Title: Leucine--tRNA ligase (leuS), Rhizobium favelukesii

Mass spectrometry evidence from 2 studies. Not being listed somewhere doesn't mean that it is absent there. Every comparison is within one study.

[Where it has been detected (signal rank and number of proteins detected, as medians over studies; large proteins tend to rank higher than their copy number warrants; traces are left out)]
- cultured cells — rank 820 of 3300 (1 study)

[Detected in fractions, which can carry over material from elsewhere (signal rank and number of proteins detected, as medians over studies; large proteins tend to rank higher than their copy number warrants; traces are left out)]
- cultured cells, cytosol — rank 270 of 1800 (1 study)
- cultured cells, membranes — rank 790 of 2800 (1 study)